## Pura (Transcriptional activator protein Pur-alpha) in Rattus norvegicus

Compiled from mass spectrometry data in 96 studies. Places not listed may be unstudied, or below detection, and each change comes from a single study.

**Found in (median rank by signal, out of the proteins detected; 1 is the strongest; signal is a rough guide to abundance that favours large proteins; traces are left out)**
frontal cortex  rank 270 of 5800 (2 studies, 230 to 310)
spinal cord  rank 370 of 5500 (4 studies, 240 to 990)
nucleus accumbens  rank 390 of 5900 (2 studies, 380 to 390)
medial prefrontal cortex  rank 400 of 4500 (1 study)
hippocampus  rank 380 of 4000 (11 studies, middle half 310 to 420)
medial amygdala  rank 420 of 4500 (1 study)
cerebral cortex  rank 410 of 3900 (1 study)
spinal dorsal horn  rank 280 of 1700 (1 study)
kidney tubules  rank 560 of 5900 (1 study)
INS-1E cells  rank 730 of 10000 (1 study)
ependymal cells  rank 250 of 1100 (1 study)
glomerulus  rank 630 of 6200 (1 study)
INS-1 cells  rank 570 of 5000 (1 study)
brain  rank 460 of 3100 (6 studies, 300 to 680)
retina  rank 220 of 690 (1 study)
cultured neuronal cells  rank 680 of 6300 (1 study)
submandibular gland  rank 590 of 4700 (1 study)
left atrium  rank 660 of 5600 (1 study)
lung  rank 650 of 5100 (3 studies, 550 to 4000)
NR8383 cells  rank 560 of 3700 (2 studies, 390 to 720)
neocortex  rank 530 of 3300 (1 study)
trigeminal ganglion  rank 650 of 4800 (1 study)
right atrium  rank 720 of 5700 (1 study)
cerebellum molecular layer  rank 720 of 5100 (1 study)
neurointermediate lobe of pituitary  rank 920 of 7800 (1 study)
lateral septum  rank 660 of 3800 (1 study)
right ventricle  rank 840 of 5300 (1 study)
PC12 cells  rank 710 of 3600 (3 studies, 460 to 1200)
cerebellar white matter  rank 850 of 4900 (1 study)
left ventricle  rank 920 of 5400 (1 study)
heart ventricle  rank 600 of 2100 (1 study)
oligodendrocyte precursor cells  rank 770 of 3400 (1 study)
bone marrow mesenchymal stromal cells  rank 1200 of 7300 (1 study)
thymus  rank 980 of 3800 (1 study)
kidney  rank 1000 of 4000 (6 studies, 560 to 1300)
spleen  rank 840 of 2600 (1 study)
skeletal muscle  rank 870 of 2600 (2 studies, 720 to 1000)
heart left ventricle  rank 1100 of 3400 (3 studies, 980 to 1700)
cochlea  rank 830 of 2000 (1 study)
bronchoalveolar lavage fluid  rank 610 of 1100 (1 study)
NR8383 macrophages  rank 680 of 1300 (1 study)
colon  rank 810 of 1800 (1 study)
liver  rank 1100 of 3400 (9 studies, middle half 1100 to 1300)
INS-1 832/13 cells  rank 1100 of 3200 (1 study)
cardiomyocytes  rank 1100 of 3000 (3 studies, 630 to 2100)
atrial cardiomyocytes  rank 1400 of 4400 (1 study)
ovary  rank 1100 of 2400 (1 study)
testis  rank 1200 of 3000 (4 studies, 900 to 1700)
cortical neurons  rank 1600 of 4700 (1 study)
R28 cells  rank 1500 of 4200 (1 study)
muscle  rank 920 of 1400 (1 study)
RCS cells  rank 1500 of 3400 (1 study)
heart  rank 1200 of 2100 (10 studies, middle half 810 to 1300)
cardiomyocyte-neuron co-culture  rank 1300 of 2500 (1 study)
Sertoli cells  rank 1900 of 4400 (1 study)
cardiac fibroblasts  rank 1500 of 2800 (1 study)
spermatids  rank 2000 of 4200 (1 study)
astrocytes  rank 2000 of 3700 (1 study)
spermatocytes  rank 2400 of 4300 (1 study)
primitive heart tube  rank 4400 of 7100 (1 study)
heart primordium  rank 4800 of 7200 (1 study)

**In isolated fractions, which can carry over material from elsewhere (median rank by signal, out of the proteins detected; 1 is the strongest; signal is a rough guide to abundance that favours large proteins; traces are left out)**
liver, microsomes  rank 200 of 5400 (1 study)
INS-1E cells, nucleus  rank 540 of 9300 (1 study)
INS-1E cells, membranes  rank 570 of 9300 (1 study)
frontal cortex, synaptosomes  rank 520 of 6700 (1 study)
brain, synaptic vesicles  rank 310 of 2300 (2 studies, 260 to 350)
PC12 cells, culture medium  rank 370 of 1600 (2 studies, 330 to 400)
striatum, membranes  rank 490 of 2400 (1 study)
INS-1E cells, cytoplasm  rank 820 of 6800 (1 study)
hippocampus, synaptoneurosomes  rank 640 of 3800 (1 study)
prefrontal cortex, synaptosomes  rank 470 of 1800 (1 study)

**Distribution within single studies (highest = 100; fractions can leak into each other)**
brain 100, lung 44, kidney 33, spleen 28, down to heart 13
kidney 100, lung 73, skeletal muscle 58, testis 43
angiotumoroids 100, microvascular fragment spheroids 99, tumor cell spheroids 38
fractions of INS-1E cells: nucleus 100, membranes 60, cytoplasm 56, whole 47

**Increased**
angiotumoroid (tumor cells plus microvascular fragments) vs tumor cell spheroid [angiotumoroids of primary rat breast tumor cells co-cultured with adipose-derived microvascular fragments in low-attachment culture vs spheroids of primary rat breast tumor cells grown in low-attachment culture]: 2.6x (n=4)
7-day myotubes vs undifferentiated myoblasts [membrane-enriched fraction of rat L6 myoblast cell line differentiated into myotubes]: 1.9x (n=3)
6 days of differentiation vs undifferentiated [primary oligodendrocyte precursor cells from neonatal rat cortex, differentiated in culture]: 1.8x (n=2)

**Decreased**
bile acid diet (1% w/w, 10 days) vs control diet [colonic epithelial cells isolated from male Wistar Munich rats]: 1.3x (n=5)

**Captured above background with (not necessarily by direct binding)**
UV crosslinked vs non-crosslinked, phenylephrine-treated cells [RNA-interactome-capture pull-downs from cultured neonatal rat cardiomyocytes]: 6.3x (n=2)

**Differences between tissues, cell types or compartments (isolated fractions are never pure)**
outer fraction vs inner fraction [decellularized extracellular matrix from adult Sprague-Dawley rat adrenal cortex]: 2x higher (n=6)
synaptic vesicle fraction vs synaptosome fraction [Rattus norvegicus brain]: 2.2x higher (n=3)
brain vs liver [Rattus norvegicus]: 3.8x higher (n=3)
cardiac fibroblasts vs cardiomyocytes [Rattus norvegicus]: 2x higher (n=3)
nucleus vs total lysate [Rattus norvegicus INS-1E cells]: 2x higher (n=3)
liver vs brain [Rattus norvegicus]: 5.2x lower (n=8, technical repeats)
leg muscle vs kidney [Rattus norvegicus]: 1.6x lower (n=4)
testis vs kidney [Rattus norvegicus]: 2.3x lower (n=4)